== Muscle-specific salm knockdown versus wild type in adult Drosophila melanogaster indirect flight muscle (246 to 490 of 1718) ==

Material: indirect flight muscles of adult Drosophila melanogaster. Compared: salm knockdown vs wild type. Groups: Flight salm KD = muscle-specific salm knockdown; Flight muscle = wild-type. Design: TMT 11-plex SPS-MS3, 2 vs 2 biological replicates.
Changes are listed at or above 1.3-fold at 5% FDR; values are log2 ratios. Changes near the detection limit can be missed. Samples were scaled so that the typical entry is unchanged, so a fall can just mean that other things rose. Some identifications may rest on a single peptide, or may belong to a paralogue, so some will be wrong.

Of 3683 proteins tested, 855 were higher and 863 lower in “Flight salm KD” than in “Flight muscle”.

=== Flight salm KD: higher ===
- Arlr (Endoribonuclease Arlr) [Q9VZ49] [+2.1, 2/2 agree]
- Lectin-galC1 (Galactose specific C-type lectin) [Q94881] [+2.1, 2/2 agree]
- Npc2g (RE56164p) [Q8IGP0] [+2.1, 2/2 agree]
- vir-1 (FI07211p) [Q0E8R1] [+2.1, 2/2 agree]
- CtsL3 (cathepsin L) [Q9VNK6] [+2.1, 2/2 agree]
- Dmel\CG13323 (IP04046p) [Q4V4H7] [+2.0, 2/2 agree]
- CG42725-RA (MIP29112p) [F3YDA8] [+2.0, 2/2 agree]
- chic (Profilin) [M9NEU5] [+2.0, 2/2 agree]
- GNBP3-RA (LP12732p) [B5X538] [+2.0, 2/2 agree]
- Patronin (Patronin, isoform K) [A0A0B4KFA4] [+2.0, 2/2 agree]
- Traf6 (TNF-receptor-associated factor 2) [Q9XYQ9] [+2.0, 2/2 agree]
- l(1)G0320 (Translocon-associated protein subunit alpha) [Q9W335] [+2.0, 2/2 agree]
- PPO1 (tyrosinase) [Q7K2W6] [+2.0, 2/2 agree]
- Calr (Calreticulin) [Q9U916] [+2.0, 2/2 agree]
- Q4QPZ8 (IP05946p) [+2.0, 2/2 agree]
- CG12224-RA (MIP04547p) [B9ER21] [+2.0, 2/2 agree]
- CG5290 (RE04643p) [Q5U160] [+2.0, 2/2 agree]
- Idgf6 (Imaginal disc growth factor 6, isoform B) [A0A0B4LFJ1] [+2.0, 2/2 agree]
- HDC04652 (HDC04652) [Q6IGX1] [+2.0, 2/2 agree]
- Dmel\CG14961 (Uncharacterized protein) [Q9VZQ7] [+2.0, 2/2 agree]
- EG:121E7.2 (EG:121E7.2 protein) [O76873] [+2.0, 2/2 agree]
- CG5154 (CG5154 protein) [E1UIC3] [+2.0, 2/2 agree]
- klar (Klarsicht protein) [Q9Y0E4] [+2.0, 2/2 agree]
- tn (GH06739p) [Q7JUV6] [+1.9, 2/2 agree]
- TepII (Thiolester containing protein II, isoform E) [A0ZWP7] [+1.9, 2/2 agree]
- aust (Australin, isoform A) [Q9VLD7] [+1.9, 2/2 agree]
- Snx21 (LD12265p) [Q9VQG1] [+1.9, 2/2 agree]
- anon-37B-2 (Calcium load-activated calcium channel) [Q8IA62] [+1.9, 2/2 agree]
- AnxB9 (Annexin) [A0A0B4KH34] [+1.9, 2/2 agree]
- CG16826 (GH18178p) [Q8MR56] [+1.9, 2/2 agree]
- BEST:LD29996 (GH21273p) [Q9VNA3] [+1.9, 2/2 agree]
- Spc105R-RA (IP22012p) [B5RJI9] [+1.9, 2/2 agree]
- Dmel\CG13124 (GH06222p) [Q8MRQ1] [+1.9, 2/2 agree]
- sqh (CG3595) [F6J1D0] [+1.9, 2/2 agree]
- Hsepi (Heparan sulfate C5-epimerase, isoform A) [A1Z6M8] [+1.9, 2/2 agree]
- capt (Adenylyl cyclase-associated protein) [Q9VPX6] [+1.9, 2/2 agree]
- Vps60 (Vacuolar protein sorting 60, isoform B) [M9PCV9] [+1.9, 2/2 agree]
- Dmel\CG5597 (GH04238p) [Q9W1H6] [+1.9, 2/2 agree]
- Ipp (Inositol polyphosphate 1-phosphatase) [O76455] [+1.9, 2/2 agree]
- CG43071-RA (MIP07237p) [F2FB65] [+1.8, 2/2 agree]
- Dmel\CG13887 (Endoplasmic reticulum transmembrane protein) [Q9W0M4] [+1.8, 2/2 agree]
- coro (Coronin) [A0A0B4KEJ7] [+1.8, 2/2 agree]
- Dgkepsilon (Diacylglycerol kinase) [Q7K579] [+1.8, 2/2 agree]
- Fer1HCH (Ferritin heavy chain) [Q7KRU8] [+1.8, 2/2 agree]
- Obp99b (Odorant-binding protein 99b) [D1FYT5] [+1.8, 2/2 agree]
- BcDNA:RH27395 (Uncharacterized protein, isoform B) [A1ZB83] [+1.8, 2/2 agree]
- Obp56e (Odorant-binding protein 56e) [A9QHT4] [+1.8, 2/2 agree]
- GstE1 (GH14654p) [Q7KK90] [+1.8, 2/2 agree]
- Dmel\CG9498 (FI04444p) [Q9VMF0] [+1.8, 2/2 agree]
- CG1055 (Smallish, isoform F) [E2QCZ8] [+1.8, 2/2 agree]
- gh18008 (GH06388p) [Q7JRN6] [+1.8, 2/2 agree]
- CG5174 (RH27395p) [Q8IGG3] [+1.8, 2/2 agree]
- PpV (Serine/threonine-protein phosphatase) [M9PGI3] [+1.8, 2/2 agree]
- Ag5r (Ag5r protein) [Q24234] [+1.8, 2/2 agree]
- Dmel\CG18178 (GH03795p) [Q9VT38] [+1.8, 2/2 agree]
- Fer2LCH (Ferritin) [A0A0B4KHF0] [+1.8, 2/2 agree]
- Idgf4 (Imaginal disc growth factor 4, isoform C) [X2JEB6] [+1.8, 2/2 agree]
- Amy-p (Alpha-amylase) [Q2VYA1] [+1.8, 2/2 agree]
- Dmel\CG4306 (Gamma-glutamylcyclotransferase) [Q9VVP9] [+1.8, 2/2 agree]
- Dmel\CG18765 (IP10846p) [Q4V4D1] [+1.8, 2/2 agree]
- Dmel\CG12811 (IP06524p) [Q9VH37] [+1.8, 2/2 agree]
- A9UNH6 (RE06041p) [+1.7, 2/2 agree]
- Dmel\CG12065 (Uncharacterized protein, isoform A) [Q9W3D6] [+1.7, 2/2 agree]
- Prp3 (Precursor RNA processing 3, isoform B) [Q8MRG6] [+1.7, 2/2 agree]
- Asph (Aspartyl beta-hydroxylase, isoform H) [A0A0B4K7C1] [+1.7, 2/2 agree]
- mxt (Mextli, isoform G) [M9PC59] [+1.7, 2/2 agree]
- nsl1 (Non-specific lethal 1, isoform M) [E2QD16] [+1.7, 2/2 agree]
- nec (GH10112p) [Q7JWX3] [+1.7, 2/2 agree]
- CG32308 (Gustatory receptor-like 62a) [B7Z0I0] [+1.7, 2/2 agree]
- apolpp (Apolipophorin, isoform B) [L0MPS3] [+1.7, 2/2 agree]
- Chmp1 (Charged multivesicular body protein 1, isoform A) [Q95SH2] [+1.7, 2/2 agree]
- Spn42Da (Serpin 4) [Q8MPN8] [+1.7, 2/2 agree]
- CG3246 (RH02901p) [Q8SZM9] [+1.7, 2/2 agree]
- Dmel\CG16965 (MIP16835p1) [Q9VKD9] [+1.7, 2/2 agree]
- LManII (Alpha-mannosidase) [Q9VKV1] [+1.7, 2/2 agree]
- Dmel\CG5316 (Aprataxin, isoform E) [A0A1Z1CGZ3] [+1.7, 2/2 agree]
- stv (Starvin, isoform F) [M9PCD9] [+1.7, 2/2 agree]
- eEF1beta (Eukaryotic translation elongation factor 1 beta, isoform C) [A0A0B4LFL3] [+1.7, 2/2 agree]
- Dmel\CG14441 (Uncharacterized protein, isoform A) [Q9W3X0] [+1.7, 2/2 agree]
- Srp14 (Signal recognition particle protein 14) [Q9VDL0] [+1.7, 2/2 agree]
- SERCA (Calcium-transporting ATPase) [A0A0B4LGB7] [+1.7, 2/2 agree]
- Dmel\CG8586 (Phenoloxidase-activating factor 2) [A1Z7H7] [+1.7, 2/2 agree]
- key-RA (FI08812p) [B6IDS7] [+1.7, 2/2 agree]
- CG9645 (RH19136p) [Q8SY93] [+1.7, 2/2 agree]
- Dmel\CG34215 (GEO11311p1) [A8DY49] [+1.7, 2/2 agree]
- WASp (WASp, isoform C) [Q86B74] [+1.7, 2/2 agree]
- Gbp2 (GH14572p) [Q7K533] [+1.7, 2/2 agree]
- Dmel\CG17124 (GEO07393p1) [Q9VKQ5] [+1.7, 2/2 agree]
- CG5376-RA (FI14705p) [F3YDD3] [+1.7, 2/2 agree]
- Sep2 (Septin 2, isoform B) [A0A0B4KGJ1] [+1.6, 2/2 agree]
- hts-RF (MIP03122p) [B8A408] [+1.6, 2/2 agree]
- Ugt36E1 (UDP-glucuronosyltransferase) [Q9VJ45] [+1.6, 2/2 agree]
- trp-RA (FI24129p1) [U3PXB8] [+1.6, 2/2 agree]
- p24-2 (LP01981p) [Q86BA5] [+1.6, 2/2 agree]
- Hip1 (Huntingtin interacting protein 1, isoform B) [Q86BS5] [+1.6, 2/2 agree]
- Dmel\CG42846 (Uncharacterized protein) [M9MRN7] [+1.6, 2/2 agree]
- step (MIP16918p) [Q0E8N2] [+1.6, 2/2 agree]
- Obp99c (Odorant-binding protein 99c) [A9QJL5] [+1.6, 2/2 agree]
- jeb (JEB) [L0CQY4] [+1.6, 2/2 agree]
- BEST:GH09055 (Zinc carboxypeptidase A 1) [Q7JVX3] [+1.6, 2/2 agree]
- Q6IDG2 (RE55992p) [+1.6, 2/2 agree]
- pst-RE (TB01296p1) [G7H836] [+1.6, 2/2 agree]
- Spase12-RA (GM01169p) [C6SUX5] [+1.6, 2/2 agree]
- CG41520-RB (MIP14879p) [C9QPD7] [+1.6, 2/2 agree]
- Dmel\CG14868 (RH63657p) [Q9VF72] [+1.6, 2/2 agree]
- Hykk (Hydroxylysine kinase) [Q8SY12] [+1.6, 2/2 agree]
- Phm (Peptidylglycine-alpha-hydroxylating monooxygenase, isoform B) [E2QCL8] [+1.6, 2/2 agree]
- eEF1gamma (Elongation factor 1-gamma) [Q9NJH0] [+1.6, 2/2 agree]
- Septin1 (Septin) [Q540V5] [+1.6, 2/2 agree]
- Npc2h (GEO08227p1) [Q9VA41] [+1.6, 2/2 agree]
- Hsp70Ba-RA (LP11008p) [C7LA76] [+1.6, 2/2 agree]
- EG:103E12.2 (EG:103E12.2 protein) [Q9NF33] [+1.6, 2/2 agree]
- A9UNH0 (LP08340p) [+1.6, 2/2 agree]
- CG5171-RC (Trehalose 6-phosphate phosphatase) [C9QPE7] [+1.6, 2/2 agree]
- Spn43Ab (FI01422p) [A1Z6V5] [+1.6, 2/2 agree]
- Hsc70-3 (Heat shock 70-kDa protein cognate 3, isoform E) [F3YDH0] [+1.6, 2/2 agree]
- Qsox1 (Sulfhydryl oxidase) [Q7JQR3] [+1.6, 2/2 agree]
- Dmel\CG11400 (GH01142p) [Q7JV39] [+1.6, 2/2 agree]
- ORY (Occludin-like protein) [Q95V49] [+1.6, 2/2 agree]
- GstD8 (Glutathione S transferase D8) [Q9VG92] [+1.6, 2/2 agree]
- Acer (Angiotensin-converting enzyme) [M9PCE8] [+1.6, 2/2 agree]
- Ca-P60A-RC (Calcium-transporting ATPase) [E8NHA8] [+1.6, 2/2 agree]

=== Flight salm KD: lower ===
- ND-B14.7 (NADH dehydrogenase (Ubiquinone) B14.7 subunit) [Q7JYH3] [-2.0, 2/2 agree]
- Dmel\CG12935 (LD08826p) [Q7JW07] [-2.0, 2/2 agree]
- roh (Reduction of Rh1, isoform A) [Q0E8X7] [-2.0, 2/2 agree]
- Gpo1 (Glycerol-3-phosphate dehydrogenase) [Q7K569] [-2.0, 2/2 agree]
- fln (Flightin, isoform B) [M9PD14] [-2.0, 2/2 agree]
- ems (RE15812p) [Q5BIB4] [-2.0, 2/2 agree]
- CAH5 (Carbonic anhydrase) [Q9V9Y6] [-2.0, 2/2 agree]
- Coq8 (Coenzyme Q8) [Q9VYI6] [-2.0, 2/2 agree]
- CG6904-RA (Glycogen [starch] synthase) [D5SHR2] [-2.0, 2/2 agree]
- COX7AL2 (Cytochrome c oxidase subunit 7A-like 2, isoform A) [Q6IHY5] [-2.0, 2/2 agree]
- Ucp4A (RH64870p) [Q9VX14] [-2.0, 2/2 agree]
- GstS1 (Glutathione S transferase S1, isoform C) [A4UZL5] [-2.0, 2/2 agree]
- Dmel\CG42518 (Uncharacterized protein, isoform A) [E1JGK8] [-2.0, 2/2 agree]
- Pfk-RC (ATP-dependent 6-phosphofructokinase) [C7LA80] [-2.0, 2/2 agree]
- Pfk-RB (ATP-dependent 6-phosphofructokinase) [C8VV04] [-2.0, 2/2 agree]
- CG4908 (RE04126p) [Q1EHJ2] [-2.0, 2/2 agree]
- Trl (Trithorax-like protein variant A) [I1V4Y9] [-2.0, 2/2 agree]
- PhKgamma (phosphorylase kinase) [Q961E7] [-2.0, 2/2 agree]
- RhoGAP1A (GH15984p) [Q29QE1] [-2.0, 2/2 agree]
- CG34034 (CG34034) [F1DKP9] [-2.0, 2/2 agree]
- Rtn4ip1 (NAD(P)H oxidoreductase RTN4IP1, mitochondrial) [Q8IPZ3] [-1.9, 2/2 agree]
- Dmel\CG1441 (Fatty acyl-CoA reductase) [Q7K3T3] [-1.9, 2/2 agree]
- ND-B17.2 (NADH dehydrogenase [ubiquinone] 1 alpha subcomplex subunit 12) [Q9VQD7] [-1.9, 2/2 agree]
- FBgn 33734 (LD23856p) [Q7K4T8] [-1.9, 2/2 agree]
- Dmel\CG6761 (Uncharacterized protein, isoform B) [M9PEY8] [-1.9, 2/2 agree]
- Dmel\CG17712 (BcDNA.GH03377) [Q9Y153] [-1.9, 2/2 agree]
- UQCR-6.4 (GEO11443p1) [Q500Y7] [-1.9, 2/2 agree]
- Ugalt (CMP-sialic acid/UDP-galactose transporter) [Q9W4W6] [-1.9, 2/2 agree]
- GlyP (Alpha-1,4 glucan phosphorylase) [A4UZZ4] [-1.9, 2/2 agree]
- Q0IGX7 (IP13829p) [-1.9, 2/2 agree]
- 18w (Tlr protein) [Q7JPR9] [-1.9, 2/2 agree]
- CG5789 (RE51716p) [A8WHL5] [-1.9, 2/2 agree]
- CG13163 (IP07850p) [Q4V5V1] [-1.9, 2/2 agree]
- fal (LD25913p) [Q7K4R8] [-1.9, 2/2 agree]
- ClC-a (Chloride channel-a, isoform I) [A0A0B4KGV4] [-1.9, 2/2 agree]
- Dmel\CG10132 (GH25853p) [Q9VIU8] [-1.9, 2/2 agree]
- Rim2 (Replication in mitochondria 2, isoform C) [M9ND06] [-1.9, 2/2 agree]
- Zmynd8 (MYND-type zinc finger-containing chromatin reader Zmynd8) [Q7KRS9] [-1.9, 2/2 agree]
- Yif1 (Protein YIF1) [Q8IGH0] [-1.9, 2/2 agree]
- Dmel\CG3597 (Trans-1,2-dihydrobenzene-1,2-diol dehydrogenase) [M9PE54] [-1.9, 2/2 agree]
- Cep97 (Centrosomal protein 97kDa, isoform B) [Q9VQV7] [-1.9, 2/2 agree]
- BcDNA.GH02340 (BcDNA.GH02340) [Q9U6P5] [-1.9, 2/2 agree]
- Apc (APC-like, isoform A) [Q9VAS9] [-1.9, 2/2 agree]
- scrib (Scribbled, isoform O) [A0A0B4K6M4] [-1.9, 2/2 agree]
- Dmel\CG42780 (Uncharacterized protein, isoform B) [X2JAR4] [-1.8, 2/2 agree]
- ND-B12 (NADH dehydrogenase (Ubiquinone) B12 subunit, isoform A) [Q9W2E8] [-1.8, 2/2 agree]
- park (E3 ubiquitin-protein ligase parkin) [Q7KTX7] [-1.8, 2/2 agree]
- FBgn0025681 (Uncharacterized protein, isoform D) [M9PB19] [-1.8, 2/2 agree]
- IM1 (RH08745p) [Q8MZG7] [-1.8, 2/2 agree]
- ND-13B (NADH dehydrogenase (Ubiquinone) 13 kDa B subunit) [Q9VTB4] [-1.8, 2/2 agree]
- HDC06552 (HDC06552) [Q6IGE0] [-1.8, 2/2 agree]
- Nc73EF (Neural conserved at 73EF, isoform I) [A8JNU6] [-1.8, 2/2 agree]
- Dmel\CG9184 (RE25907p) [Q8IRH6] [-1.8, 2/2 agree]
- ND-51L1 (NADH dehydrogenase (Ubiquinone) 51 kDa subunit-like 1) [A1ZAW7] [-1.8, 2/2 agree]
- Vps11 (Vacuolar protein sorting-associated protein 11 homolog) [Q8SX81] [-1.8, 2/2 agree]
- Cchl (Cytochrome c heme lyase) [Q9VD55] [-1.8, 2/2 agree]
- CG31873 (IP02589p) [Q1WW96] [-1.8, 2/2 agree]
- cype (Cyclope, isoform A) [Q9VMS1] [-1.8, 2/2 agree]
- dsd-RA (LD14047p) [B6IDV0] [-1.8, 2/2 agree]
- ABCB7-RB (Iron-sulfur clusters transporter ABCB7, mitochondrial) [E6PBW9] [-1.8, 2/2 agree]
- ND-B16.6 (NADH dehydrogenase (Ubiquinone) B16.6 subunit, isoform A) [Q9W402] [-1.8, 2/2 agree]
- unc-13 (Unc-13, isoform E) [H9XVP2] [-1.8, 2/2 agree]
- Dmel\CG42380 (GH02741p3) [B7YZN4] [-1.8, 2/2 agree]
- ATPsynE (9 kD basic protein) [O77134] [-1.8, 2/2 agree]
- Timmdc1 (Complex I assembly factor TIMMDC1, mitochondrial) [P81928] [-1.8, 2/2 agree]
- CG12982 (Uncharacterized protein) [B7Z095] [-1.8, 2/2 agree]
- B5RIS0 (FI05218p) [-1.8, 2/2 agree]
- OXA1L (BcDNA.GH02220) [Q9Y171] [-1.8, 2/2 agree]
- jub-RC (RE30166p1) [M9ZYW5] [-1.8, 2/2 agree]
- D5AEK2 (glycerol-3-phosphate dehydrogenase (NAD(+))) [-1.8, 2/2 agree]
- Vajk1 (RH73259p) [Q9V3G8] [-1.8, 2/2 agree]
- CG17822 (FI03704p) [Q9VGK1] [-1.8, 2/2 agree]
- ND75 (RE66734p) [Q6NP42] [-1.7, 2/2 agree]
- Spg7 (EG:100G10.7 protein) [O76867] [-1.7, 2/2 agree]
- ND-51 (NADH dehydrogenase [ubiquinone] flavoprotein 1, mitochondrial) [Q9VMI3] [-1.7, 2/2 agree]
- aus (Argus, isoform A) [Q9VDB7] [-1.7, 2/2 agree]
- kdn-RA (Citrate synthase) [C6TP50] [-1.7, 2/2 agree]
- CG32686-RB (AT16096p) [C6TPB1] [-1.7, 2/2 agree]
- Ppox (Protoporphyrinogen oxidase) [Q9VC52] [-1.7, 2/2 agree]
- Gpdh1 (Glycerol-3-phosphate dehydrogenase) [M9PC43] [-1.7, 2/2 agree]
- Q4QPS4 (IP03739p) [-1.7, 2/2 agree]
- RpL40 (Ubiquitin-ribosomal protein eL40 fusion protein) [Q7JYK1] [-1.7, 2/2 agree]
- yellow-e (RE55542p) [Q9VFV1] [-1.7, 2/2 agree]
- Dmel\CG45089 (Uncharacterized protein, isoform A) [X2JCX4] [-1.7, 2/2 agree]
- Dmel\CG1275 (GH23190p) [Q9I7U2] [-1.7, 2/2 agree]
- NP15.6 (NADH dehydrogenase [ubiquinone] 1 beta subcomplex subunit 11, mitochondrial) [Q9V3L7] [-1.7, 2/2 agree]
- Dmel\CG17104 (LD16579p) [Q9VKS4] [-1.7, 2/2 agree]
- Ald-RI (Fructose-bisphosphate aldolase) [F3YDA0] [-1.7, 2/2 agree]
- Ccdc6 (LD23434p) [Q9VVC8] [-1.7, 2/2 agree]
- mst (Misato, isoform B) [X2JG23] [-1.7, 2/2 agree]
- aru (Ubiquitin-ribosomal protein eS31 fusion protein) [Q8IGR0] [-1.7, 2/2 agree]
- Mpcp2 (Phosphate carrier protein, mitochondrial) [Q0E8E8] [-1.7, 2/2 agree]
- Dmel\CG14830 (FI19525p1) [Q9VS39] [-1.7, 2/2 agree]
- gish (Gilgamesh, isoform C) [Q8INB6] [-1.7, 2/2 agree]
- EG:22E5.10 (EG:22E5.10 protein) [O77269] [-1.6, 2/2 agree]
- Dmel\CG9231 (Uncharacterized protein, isoform B) [X2JGV8] [-1.6, 2/2 agree]
- ND-B14.5B (NADH dehydrogenase [ubiquinone] 1 subunit C2) [Q9VQM2] [-1.6, 2/2 agree]
- Aralar (Electrogenic aspartate/glutamate antiporter Aralar, mitochondrial) [Q9VA73] [-1.6, 2/2 agree]
- Coq5 (2-methoxy-6-polyprenyl-1,4-benzoquinol methylase, mitochondrial) [X2JES4] [-1.6, 2/2 agree]
- Neb-cGP (Neb-cGP, isoform A) [Q9W2U8] [-1.6, 2/2 agree]
- Dmel\CG9360 (RH17287p) [Q9VYU9] [-1.6, 2/2 agree]
- HDC18498 (HDC18498) [Q6IIF0] [-1.6, 2/2 agree]
- Dmel\CG14502 (LD04457p) [Q7K174] [-1.6, 2/2 agree]
- ND-42 (NADH dehydrogenase [ubiquinone] 1 alpha subcomplex subunit 10, mitochondrial) [A4V383] [-1.6, 2/2 agree]
- B3DNL8 (LD18192p) [-1.6, 2/2 agree]
- knrl (Knirps-like, isoform B) [A0A0S0WNG8] [-1.6, 2/2 agree]
- Gapdh2 (Glyceraldehyde-3-phosphate dehydrogenase) [M9PJN8] [-1.6, 2/2 agree]
- Ubi-p63E (D.melanogaster ubiquitin) [Q24575] [-1.6, 2/2 agree]
- Dmel\CG32448 (Small integral membrane protein 8) [Q8IPS9] [-1.6, 2/2 agree]
- hob (Protein hobbit) [Q9VZS7] [-1.6, 2/2 agree]
- ND-B22 (NADH dehydrogenase [ubiquinone] 1 beta subcomplex subunit 9) [Q9VJZ4] [-1.6, 2/2 agree]
- Dmel\CG4666 (Protein THEM6) [X2JEA2] [-1.6, 2/2 agree]
- ND-SGDH (NADH dehydrogenase (Ubiquinone) SGDH subunit, isoform A) [Q9VTU2] [-1.6, 2/2 agree]
- mAcon1 (Aconitate hydratase, mitochondrial) [Q9VIE8] [-1.6, 2/2 agree]
- HDC00511 (HDC00511) [Q6IHW8] [-1.6, 2/2 agree]
- levy (Levy, isoform A) [Q9W1N3] [-1.6, 2/2 agree]
- Dmel\CG4983 (GH17939p) [Q9VKF8] [-1.6, 2/2 agree]
- Dmel\CG42307 (GH15104p1) [B7Z0C9] [-1.6, 2/2 agree]
- CREG (Cellular repressor of E1A-stimulated genes CREG) [O76804] [-1.6, 2/2 agree]
- Acp36DE (Accessory gland protein 36DE, isoform B) [X2J8Y6] [-1.6, 2/2 agree]
- mAcon2 (Aconitate hydratase, mitochondrial) [Q8T4D6] [-1.6, 2/2 agree]
- Ance-3 (Angiotensin-converting enzyme) [Q8SXX2] [-1.6, 2/2 agree]
- Pgk (Phosphoglycerate kinase) [M9PCE0] [-1.6, 2/2 agree]